Title: Apolipoprotein A-I (APOA1) in Felis catus

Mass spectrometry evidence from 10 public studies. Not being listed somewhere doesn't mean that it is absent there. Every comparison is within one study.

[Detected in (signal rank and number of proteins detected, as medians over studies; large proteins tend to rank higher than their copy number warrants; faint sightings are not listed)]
* blood serum  #2 of 860 (2 studies, 1 to 2)
* connective tissue  #9 of 1800 (1 study)
* renal medulla  #18 of 2400 (1 study)
* adipose tissue  #10 of 350 (1 study)
* blood  #4 of 55 (1 study)
* renal cortex  #46 of 2600 (1 study)
* brain  #81 of 1300 (1 study)
* skeletal muscle  #120 of 2100 (1 study)
* heart  #89 of 530 (1 study)
* urine  #69 of 200 (1 study)

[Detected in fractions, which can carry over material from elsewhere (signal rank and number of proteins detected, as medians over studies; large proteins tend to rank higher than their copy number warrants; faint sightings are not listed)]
* blood plasma, extracellular vesicles  #15 of 120 (1 study)
* kidney, amyloid fibril extract  #37 of 390 (1 study)